Sus scrofa Thyroid hormone receptor interactor 10 (TRIP10) [F1SCM9]

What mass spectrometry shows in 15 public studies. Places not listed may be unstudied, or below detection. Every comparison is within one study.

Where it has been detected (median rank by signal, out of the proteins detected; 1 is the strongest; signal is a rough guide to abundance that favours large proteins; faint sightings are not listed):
* stomach pylorus — no. 730 of 3000 (1 study)
* left ventricle — no. 990 of 5000 (1 study)
* fermented sausage (Sus scrofa with Lactococcus lactis) — no. 650 of 1900 (1 study)
* anterior pituitary cells — no. 1200 of 6400 (1 study)
* right ventricle — no. 1100 of 5000 (1 study)
* skeletal muscle — no. 840 of 3000 (1 study)
* stomach fundus — no. 780 of 2400 (1 study)
* endometrium — no. 1200 of 5100 (1 study)
* pancreatic ductal organoids — no. 1900 of 8300 (1 study)
* IPEC-J2 cells — no. 990 of 2000 (1 study)
* left atrium — no. 1600 of 5200 (1 study)
* right atrium — no. 1600 of 5200 (1 study)
* small intestine submucosa — no. 830 of 1300 (1 study)
* duodenum — no. 1400 of 3500 (1 study)
* longissimus dorsi muscle — no. 1700 of 5100 (1 study)
* heart left ventricle — no. 1500 of 3500 (1 study)
* pancreas — no. 2100 of 6500 (2 studies, 890 to 3300)
* IPEC-J2 cells (Sus scrofa with Salmonella enterica) — no. 1200 of 2100 (1 study)
* lung — no. 2400 of 6100 (1 study)
* lung — no. 2200 of 4600 (1 study)
* cecum — no. 2400 of 3500 (1 study)